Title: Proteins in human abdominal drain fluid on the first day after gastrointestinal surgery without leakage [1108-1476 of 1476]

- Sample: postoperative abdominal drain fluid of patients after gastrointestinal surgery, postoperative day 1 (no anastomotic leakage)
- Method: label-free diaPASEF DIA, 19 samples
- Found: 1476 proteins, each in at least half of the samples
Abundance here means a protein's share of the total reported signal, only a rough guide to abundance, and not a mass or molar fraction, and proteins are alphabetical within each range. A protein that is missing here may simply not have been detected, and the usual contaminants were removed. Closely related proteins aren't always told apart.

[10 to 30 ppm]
ACAP1; ACAT1; ACE; ACO1; ACTN3; ACTR1A; ACYP1; ADAM10; ADD3; ADGRE5; ADISSP; ADPRS; AGL; AGO2; ALCAM; ALDH2; ALOX15; AMY2A/AMY2B; ANKFY1; ANKRD13A; ANP32E; AP1M1; AP2A2/AP2A1; APAF1.
APOBR; APPL1; ARHGAP45; ARHGEF6; ATP2A3; ATP2B1/ATP2B4/ATP2B3; ATP5PO; ATP6V1H; B3GNT2; BAX; BIN2; BOLA2; BROX; BUB3; CA4; CACYBP; CASP1; CASP3; CAVIN2; CBR1; CBR3/CBR1; CBX3; CD109; CD59.
CEACAM6; CLIC4; CMBL; CNP; CNRIP1; COASY; COL4A2; COPG1; COPS2; COPS5; COPS6; COPS8; CORO1B; COX4I1; CPA3; CPQ; CSK; CSRP1; CST6; CTSA; CTSH; CUL1; CUL2; CUL4A.
CYP4F3; DAG1; DCUN1D1; DDX3X; DECR1; DEF6; DEK; DERA; DHX15; DNAJC13; DOK3; DPYD; DSG2; DSTN; DYSF; EHD2; EIF2S3; EIF3A; EIF3CL/EIF3C; EIF3E; EIF3L; EIF4A2; EIF4A3; EIF4E.
ELAVL1; ELMO1; EMILIN2; EPHX1; EPRS1; EPX; ERAP1; ERO1A; ESYT1; ETF1; F7; FAM107B; FBLN2; FBP1; FCER1G; FCGR1A; FUCA1; FUCA2; GAPVD1; GART; GMPPA; GMPR; GNAI3; GNAS.
GOT2; GPS1; GRK2; GUK1; GUSB; HADHA; HADHB; HBZ; HDAC1; HEXB; HNRNPF; HNRNPH1/HNRNPH2; HNRNPUL2; HPCAL1; HSD17B11; HSD17B4; HTRA1; ICAM1; IDE; IDH2; IFI35; IGF1; IGHV3-20; IGKV1D-13/IGKV1-13.
IGLV5-37; ILK; IPO7; IQGAP2; IST1; ITGB1; KARS1; KBTBD11; KRT19; LAMA2; LAMA4; LAMB2; LMNB2; LRRC57; LRRC59; LRRFIP1; LSP1; LYN; LZIC; MAGOH/MAGOHB; MAP2K3; MAPKAPK2; MAT2A; MAT2B.
MFAP4; MGAM; MICAL1; MOB1B/MOB1A; MRC1; MTAP; MYH2; MYOM2; NACA; NADSYN1; NAE1; NAP1L4; NAPA; NBEAL2; NCAM1; NIF3L1; NIT2; NLRC4; NMI; NQO2; NUDT21; NUDT5; PARVG; PFDN2.
PFKM; PHGDH; PICALM; PIP4K2A; PITPNA; PITPNB; PLA2G7; PLCG2; PLPBP; POLQ; PPCS; PPM1A; PPP2R5A; PRDX3; PREP; PRKAR2A; PRKDC; PRPF19; PSAP; PSMC1; PSMD1; PSMD4; PSMD8; PTGES3.
PTPN1; PTPRE; PYCR3; PYGB; QARS1; RAB1A; RAB5B; RAP1A; RAP2B; RARRES1; RARRES2; RARS1; RBM8A; RCC2; RPA1; RPL10A; RPL13; RPL18; RPL18A; RPL22; RPL3; RPL30; RPL6; RPL7.
RPL7A; RPN1; RPS11; RPS12; RPS13; RPS19; RPS20; RPS4X; RPS8; RPSA; SARS1; SCFD1; SCP2; SDCBP; SEC14L4; SEC31A; SEPTIN2; SERPINB8; SF3B3; SLC16A3; SLC25A3; SMCHD1; SND1; SNRPD1.
SNX2; SNX3; SNX6; SQOR; SSB; STAT3; STK10; STK4; SYK; SYNCRIP; TAOK3; TARDBP; THBS2; TMA7; TMED10; TMEM33; TMT1A; TNFAIP8; TPP1; TTLL12; TTN; TUFM; UBR4; USP9X.
VBP1; VPS25; VPS29; VTA1; WAS; XPNPEP1; YKT6; YOD1.

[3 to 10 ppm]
ADAMTSL4; ALDH3B1; ALPL; API5; APOF; ARHGAP4; ARHGAP9; C11orf54.
CAPRIN1; CELF2; CHORDC1; CNTN1; COPS7B; CTPS1; CUL5; DCTN2.
DDAH2; DLD; DNAJB11; DPP7; FARSB; FYB1; GSPT1; GSTK1.
HEBP2; HLA-DRA; HSPA9; HYOU1; IFI16; IGHV3-53; IPO5; IPO9.
ISG15; ISG20; LANCL2; LRRC47; LUC7L2; MLKL; MOSPD2; MRI1.
MYO18A; NAP1L1; NCKAP1L; PHPT1; PLCB2; PPIL1; PPP1R12A; PPP2R5D.
PPP6C; PRKCB; PRPSAP1; PRRC1; PSMB10; RGS10; RIC8A; RO60.
RPL11; RPL5; RPN2; RPS17; SEC11A; SEC23A; SFRP4; SNX1.
SRP14; SSBP1; STAT1; TOP1; TRIM21; UBAC1; VARS1; VNN2.
YBX3/YBX1.